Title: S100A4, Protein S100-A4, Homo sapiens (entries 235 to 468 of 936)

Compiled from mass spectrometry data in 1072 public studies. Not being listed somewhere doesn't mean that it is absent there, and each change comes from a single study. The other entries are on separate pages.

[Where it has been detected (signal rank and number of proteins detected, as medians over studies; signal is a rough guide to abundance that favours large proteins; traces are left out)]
• tumor-associated macrophages — no. 440 of 4700 (2 studies, 91 to 800)
• SK-BR-3 cells — no. 480 of 5600 (3 studies, 24 to 760)
• gastric tumor tissue — no. 250 of 1500 (1 study)
• EOL-1 cells — no. 500 of 5900 (1 study)
• melanoma tumor — no. 340 of 2700 (1 study)
• myoblasts — no. 340 of 2700 (2 studies, 330 to 350)
• cartilage chondrocytes — no. 370 of 3100 (1 study)
• skin — no. 280 of 1800 (15 studies, middle half 130 to 470)
• vertebral bone marrow — no. 180 of 760 (1 study)
• stool — no. 130 of 370 (1 study)
• pancreatic tumor stroma — no. 300 of 1900 (1 study)
• A375 cells — no. 530 of 5800 (15 studies, middle half 290 to 990)
• A549 cells (Homo sapiens with Simian adenovirus Y25 with Severe acute respiratory syndrome coronavirus 2) — no. 560 of 6400 (1 study)
• lung airway cells — no. 270 of 1500 (1 study)
• colon goblet cells — no. 580 of 6800 (1 study)
• colon cancer cells — no. 560 of 6100 (1 study)
• left atrium — no. 530 of 5300 (1 study)
• lymph node — no. 330 of 2000 (1 study)
• A549-ACE2 cells — no. 560 of 5700 (3 studies, 69 to 820)
• A375R cells — no. 570 of 5600 (1 study)
• ascending colon — no. 360 of 2300 (1 study)
• epidermis — no. 380 of 2300 (3 studies, 210 to 1400)
• HFFF-TERT fibroblasts (Homo sapiens with human cytomegalovirus) — no. 600 of 5800 (1 study)
• sputum — no. 250 of 960 (5 studies, 120 to 390)
• surgical drain fluid — no. 340 of 1700 (1 study)
• intestine — no. 380 of 2200 (1 study)
• saliva (microbial community with Homo sapiens) — no. 300 of 1200 (2 studies, 170 to 420)
• pleura — no. 620 of 5500 (1 study)
• placenta — no. 380 of 2000 (2 studies, 320 to 440)
• NP/inner annulus fibrosus — no. 270 of 990 (1 study)
• breast tumor — no. 500 of 3200 (7 studies, 42 to 1600)
• placental villi — no. 500 of 3200 (1 study)
• interventricular septum — no. 650 of 5400 (1 study)
• nucleus pulposus — no. 250 of 830 (1 study)
• H1792 cells — no. 480 of 2900 (1 study)
• placental villi (Homo sapiens with Zika virus) — no. 500 of 3200 (1 study)
• right atrial appendage — no. 560 of 3900 (1 study)
• coronary artery smooth muscle cells — no. 530 of 3600 (2 studies, 260 to 810)
• intervertebral disc (Homo sapiens with Mycobacterium tuberculosis) — no. 330 of 1400 (1 study)
• glomeruli — no. 560 of 3800 (2 studies, 470 to 650)
• intervertebral disc — no. 250 of 750 (2 studies, 60 to 440)
• blood serum — no. 290 of 980 (2 studies, 160 to 410)
• glioblastoma cells — no. 760 of 6800 (4 studies, 460 to 1700)
• soleus muscle — no. 630 of 4700 (2 studies, 520 to 740)
• saliva — no. 260 of 780 (6 studies, 120 to 450)
• Caki-2 cells — no. 530 of 3300 (1 study)
• gingival crevicular fluid (Homo sapiens with microbial community) — no. 460 of 2500 (1 study)
• exocrine pancreas — no. 710 of 5800 (2 studies, 330 to 1100)
• epidermal keratinocytes — no. 460 of 2500 (2 studies, 450 to 480)
• AML cells — no. 730 of 6000 (3 studies, 97 to 1100)
• sural nerve — no. 280 of 920 (1 study)
• valve interstitial cells — no. 820 of 7600 (1 study)
• distal colon — no. 370 of 1600 (1 study)
• oral squamous cell carcinoma tissue — no. 390 of 1700 (1 study)
• pancreatic tumor epithelium — no. 550 of 3200 (1 study)
• proximal colon — no. 380 of 1600 (1 study)
• WM-266-4 cells — no. 480 of 2500 (1 study)
• skeletal muscle interstitial fluid — no. 190 of 380 (1 study)
• colorectal tumor — no. 630 of 4000 (5 studies, 140 to 1600)
• hepatic stellate cells — no. 790 of 6400 (1 study)
• duodenum — no. 380 of 1500 (1 study)
• NB4 cells — no. 700 of 4900 (2 studies, 510 to 890)
• AMO-1 cells — no. 630 of 3900 (2 studies, 190 to 1100)
• colon mucosa — no. 630 of 3700 (4 studies, 470 to 780)
• HCT116 cells — no. 750 of 5300 (33 studies, middle half 320 to 1000)
• intracranial artery — no. 220 of 420 (1 study)
• exocrine pancreas parenchyma — no. 520 of 2500 (1 study)
• fibroblasts (Homo sapiens with human cytomegalovirus) — no. 860 of 6600 (1 study)
• upper respiratory tract swabs (Homo sapiens with Severe acute respiratory syndrome coronavirus 2) — no. 370 of 1200 (1 study)
• esophageal epithelium — no. 530 of 2500 (1 study)
• TEX cells — no. 880 of 6800 (1 study)
• P12-ICHIKAWA cells — no. 620 of 3300 (1 study)
• thyroid — no. 480 of 1900 (3 studies, 310 to 600)
• MelJuso cells — no. 640 of 3400 (1 study)
• jejunal mucosa — no. 870 of 6400 (1 study)
• NCI-H1975 cells — no. 980 of 7900 (1 study)
• mitral valve — no. 480 of 1900 (2 studies, 230 to 730)
• colorectal adenoma — no. 800 of 5200 (2 studies, 260 to 1300)
• occipital artery — no. 720 of 4200 (1 study)
• epidermis of skin equivalent — no. 670 of 3700 (1 study)
• left ventricle — no. 800 of 5000 (5 studies, 350 to 1200)
• synovial fluid — no. 250 of 490 (1 study)
• cultured cancer cells — no. 1000 of 8300 (1 study)
• honeycomb cyst airway — no. 680 of 3500 (1 study)
• cardiac fibroblasts — no. 570 of 2400 (1 study)
• myocardium — no. 610 of 2800 (1 study)
• HFFF2 cells — no. 940 of 6700 (1 study)
• gingiva — no. 440 of 1400 (1 study)
• Burkitt lymphoma tumor — no. 820 of 4900 (1 study)
• metastatic tumor — no. 540 of 2100 (1 study)
• pancreatic cancer cell lines — no. 710 of 3500 (1 study)
• trigeminal ganglion — no. 580 of 2300 (1 study)
• A549 cells (Homo sapiens with Human adenovirus C serotype 5) — no. 900 of 5600 (1 study)
• MM6 cells — no. 930 of 5900 (1 study)
• aqueous humor — no. 330 of 740 (6 studies, 240 to 530)
• prostate — no. 620 of 2500 (4 studies, 89 to 870)
• 2102Ep cells — no. 700 of 3200 (1 study)
• cancer cell lines — no. 1000 of 6900 (2 studies, 1000 to 1100)
• inner limiting membrane — no. 320 of 670 (1 study)
• wound fluid — no. 350 of 750 (1 study)
• organotypic epidermis — no. 1000 of 6700 (1 study)
• endometrial stromal cells — no. 450 of 1300 (1 study)
• iPSC-derived cardiomyocytes — no. 1000 of 6300 (4 studies, 620 to 6600)
• lung tumor — no. 880 of 4700 (5 studies, 57 to 2200)
• metastatic pancreatic ductal adenocarcinoma tumor — no. 1100 of 7000 (1 study)
• H441 cells — no. 1100 of 7600 (3 studies, 600 to 2000)
• dental pulp — no. 380 of 870 (1 study)
• pancreas — no. 860 of 4500 (5 studies, 500 to 1100)
• AML blasts — no. 980 of 5800 (2 studies, 110 to 1800)
• SUM159PT cells — no. 960 of 5600 (5 studies, 50 to 1800)
• seminal vesicle — no. 550 of 1800 (1 study)
• A549-hACE2 cells — no. 1100 of 6700 (1 study)
• bone marrow mesenchymal stromal cells — no. 900 of 4800 (2 studies, 680 to 1100)
• medulloblastoma tumor — no. 1200 of 8300 (1 study)
• HFFF-TERT fibroblasts (Homo sapiens with Vaccinia virus) — no. 1100 of 6900 (2 studies)
• bronchoalveolar lavage fluid (Homo sapiens with Severe acute respiratory syndrome coronavirus 2) — no. 350 of 720 (1 study)
• HFFF-TERT fibroblasts — no. 1100 of 6900 (2 studies)
• ovarian carcinoma — no. 880 of 4400 (1 study)
• blood plasma — no. 360 of 740 (8 studies, middle half 240 to 420)
• breast — no. 640 of 2300 (6 studies, 110 to 1000)
• appendix — no. 600 of 2000 (1 study)
• A549-hACE2 cells (Homo sapiens with Severe acute respiratory syndrome coronavirus 2) — no. 1100 of 6700 (1 study)
• HSB-2 cells — no. 780 of 3300 (1 study)
• buccal epithelial cells — no. 280 of 440 (1 study)
• type 1 skeletal muscle fibers — no. 590 of 1900 (1 study)
• mesenchymal stem cells — no. 1100 of 6300 (3 studies, 680 to 1300)
• HPAF-II cells — no. 620 of 1900 (1 study)
• fibroblasts — no. 1200 of 6800 (5 studies, 61 to 4000)
• fibroblasts (Homo sapiens with Murine respirovirus) — no. 1200 of 7300 (1 study)
• cardiac organoids — no. 1100 of 5200 (2 studies, 970 to 1100)
• C3A cells — no. 860 of 3400 (1 study)
• terminal ileum — no. 570 of 1500 (1 study)
• skeletal muscle myotubes — no. 860 of 3400 (2 studies, 240 to 1500)
• MEG-01 cells — no. 1300 of 7300 (2 studies, 550 to 2000)
• OCI-AML3 cells — no. 1100 of 5200 (2 studies, 550 to 1600)
• SW48 cells — no. 870 of 3400 (1 study)
• cerebral thrombus — no. 350 of 530 (1 study)
• macrophages — no. 910 of 3600 (2 studies, 340 to 1500)
• chronic lymphocytic leukemia cells — no. 950 of 3800 (3 studies, 220 to 1500)
• esophagus — no. 900 of 3400 (5 studies, 760 to 1400)
• mammary epithelial and breast cancer cell lines — no. 1000 of 4300 (1 study)
• JeKo-1 cells — no. 1200 of 5500 (1 study)
• heart — no. 830 of 2800 (5 studies, 410 to 1400)
• right atrium — no. 1100 of 5200 (2 studies, 650 to 1600)
• outer foreskin — no. 390 of 600 (1 study)
• OVCAR-3 cells — no. 1400 of 7300 (3 studies, 1000 to 2900)
• SaOS-2 cells — no. 1200 of 5400 (2 studies, 120 to 2200)
• jejunal enteroids — no. 1300 of 6700 (1 study)
• SF188 cells — no. 840 of 2800 (1 study)
• type 2 skeletal muscle fibers — no. 700 of 1900 (1 study)
• thymus — no. 890 of 3100 (1 study)
• inner foreskin — no. 390 of 580 (1 study)
• epiretinal membrane — no. 550 of 1200 (1 study)
• pericytes — no. 1300 of 6500 (1 study)
• 3D bone model — no. 950 of 3300 (1 study)
• kidney — no. 910 of 3100 (6 studies, 720 to 2200)
• Hs 578T cells — no. 1300 of 5800 (1 study)
• skeletal muscle — no. 770 of 2200 (15 studies, middle half 660 to 940)
• heart left ventricle — no. 1100 of 4300 (4 studies, 490 to 1300)
• temporal artery — no. 1100 of 4200 (1 study)
• ovarian clear cell carcinoma cells — no. 1300 of 6100 (1 study)
• breast lobules — no. 500 of 900 (1 study)
• coronary artery — no. 490 of 880 (1 study)
• iPSC-derived myoblasts — no. 1300 of 5700 (1 study)
• vitreous humor — no. 430 of 640 (1 study)
• SK-N-BE(2) cells — no. 1400 of 6800 (2 studies, 800 to 2000)
• amniotic fluid cells — no. 710 of 1800 (3 studies, 330 to 890)
• liver — no. 1200 of 4800 (17 studies, middle half 1100 to 1800)
• liver spheroids — no. 1000 of 3600 (2 studies, 700 to 1400)
• ileum — no. 1000 of 3500 (1 study)
• acute myeloid leukemia cells — no. 1100 of 4300 (1 study)
• SK-MEL-2 cells — no. 1400 of 6600 (1 study)
• right ventricle myocardium — no. 880 of 2600 (1 study)
• intestinal epithelial cell monolayers — no. 1300 of 5500 (1 study)
• paraganglioma — no. 1000 of 3500 (1 study)
• aortic smooth muscle cells — no. 1300 of 5300 (1 study)
• HFFF2 cells (Homo sapiens with Human betaherpesvirus 5) — no. 1400 of 6800 (1 study)
• trophoblast stem cells — no. 1300 of 5200 (2 studies, 420 to 2100)
• cerebrospinal fluid — no. 630 of 1300 (4 studies, 270 to 960)
• 3D intestinal model (Homo sapiens with Entamoeba histolytica) — no. 620 of 1200 (1 study)
• lentoid bodies — no. 1700 of 8700 (1 study)
• SW480 and SW620 cells — no. 1100 of 3700 (1 study)
• DLD-1 cells — no. 1200 of 4600 (3 studies, 690 to 1200)
• CHP-212 cells — no. 790 of 1900 (1 study)
• MCF10A cells — no. 1300 of 4900 (8 studies, middle half 680 to 2700)
• skeletal muscle fibers — no. 880 of 2300 (6 studies, 680 to 1200)
• bile — no. 830 of 2000 (2 studies, 820 to 840)
• bronchial epithelial cells (Homo sapiens with Severe acute respiratory syndrome-related coronavirus) — no. 1400 of 5400 (1 study)
• jejunal enterocytes — no. 1500 of 6200 (1 study)
• pancreatic duct-like organoids — no. 1300 of 5200 (2 studies, 380 to 2300)
• KM12SM cells — no. 1500 of 6700 (1 study)
• NCM460 cells — no. 700 of 1300 (1 study)
• uterosacral ligament — no. 560 of 870 (1 study)
• alveolar type 2 epithelial cells — no. 980 of 2600 (1 study)
• naive B cells — no. 1100 of 3300 (2 studies, 930 to 1300)
• spleen — no. 1100 of 3200 (1 study)
• left atrial appendage — no. 910 of 2200 (1 study)
• lymph node perfusate — no. 750 of 1500 (1 study)
• adrenal gland — no. 1600 of 6300 (3 studies, 800 to 2000)
• B cells — no. 1000 of 2900 (3 studies, 34 to 4300)
• A2780 cells — no. 1700 of 7300 (3 studies, 530 to 2800)
• tumor — no. 1600 of 6200 (1 study)
• glomerulus — no. 860 of 1800 (5 studies, 340 to 1300)
• CCRF-CEM cells — no. 1200 of 3600 (1 study)
• MUTZ-3 cells — no. 1300 of 4200 (1 study)
• Merkel cell carcinoma xenograft tumor (Homo sapiens with Mus musculus) — no. 2200 of 11000 (1 study)
• low-density neutrophils — no. 1200 of 3200 (1 study)
• Tig120 fibroblasts — no. 1200 of 3500 (1 study)
• bone marrow plasma cells — no. 1500 of 4900 (2 studies, 510 to 2500)
• SIG-M5 cells — no. 1600 of 5800 (1 study)
• HaCaT cells — no. 1600 of 5400 (2 studies, 1500 to 1700)
• astrocytes (Homo sapiens with Severe acute respiratory syndrome coronavirus 2) — no. 1600 of 5600 (1 study)
• left ventricle myocardium — no. 1100 of 2700 (3 studies, 240 to 1200)
• OV231 cells — no. 1800 of 7200 (1 study)
• fibroblasts (Homo sapiens with Human betaherpesvirus 5) — no. 1800 of 6900 (1 study)
• SGBS preadipocytes — no. 1100 of 2600 (1 study)
• astrocytes (Homo sapiens with Human immunodeficiency virus 1 with Severe acute respiratory syndrome coronavirus 2) — no. 1600 of 5600 (1 study)
• MCF-7 cells — no. 1900 of 7400 (7 studies, 1200 to 2600)
• urine — no. 1100 of 2200 (3 studies, 1000 to 1500)
• DAOY cells — no. 1900 of 7000 (1 study)
• pancreatic islets — no. 1500 of 4700 (3 studies, 1000 to 2500)
• small airway — no. 1200 of 2600 (1 study)
• LP-1 cells — no. 2100 of 8100 (1 study)
• SNU-C5 cells (Homo sapiens with Escherichia coli) — no. 2200 of 9100 (1 study)
• testis — no. 1800 of 5700 (1 study)
• colorectal cancer organoids — no. 1800 of 6300 (2 studies, 1400 to 2300)
• BT12 cells — no. 1100 of 2400 (1 study)
• tubulointerstitium — no. 840 of 1300 (1 study)
• pheochromocytoma cells — no. 1400 of 3600 (1 study)
• high-grade glioma — no. 1600 of 4600 (1 study)
• PC-3 cells — no. 2100 of 7500 (4 studies, 300 to 3400)
• Caco-2 cells (Homo sapiens with Severe acute respiratory syndrome coronavirus 2) — no. 1700 of 5200 (3 studies, 1700 to 3000)
• HL-60 cells — no. 1800 of 5500 (4 studies, 490 to 3000)
• HFFF-TERT fibroblasts (Homo sapiens with Human betaherpesvirus 5) — no. 2000 of 7000 (2 studies, 2000 to 2100)